## Importin-5 (kpnb3) in Danio rerio

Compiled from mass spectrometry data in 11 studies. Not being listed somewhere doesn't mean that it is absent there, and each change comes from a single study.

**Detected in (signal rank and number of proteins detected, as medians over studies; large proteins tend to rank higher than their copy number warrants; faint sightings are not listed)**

* sperm	no. 140 of 4700 (1 study)
* gastrointestinal tract	no. 200 of 1700 (1 study)
* testis	no. 240 of 1100 (1 study)
* PAC2 cells	no. 700 of 6400 (1 study)
* embryo	no. 500 of 2700 (2 studies, 400 to 610)
* larval trunk	no. 980 of 5700 (1 study)
* liver	no. 1100 of 5200 (1 study)
* eye	no. 880 of 2700 (1 study)
* atrium	no. 1500 of 5300 (1 study)
* ventricle	no. 1600 of 5000 (1 study)
* endothelial cells	no. 1100 of 2000 (1 study)

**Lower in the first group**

* zebrafish PAC2 embryonic cell line cultured cells | day 28 (late stationary phase) vs day 4 (early exponential phase) | 3.2× (n=3)
* zebrafish PAC2 embryonic cell line cultured cells | day 18 (early stationary phase) vs day 7 (mid-exponential phase) | 2.5× (n=3)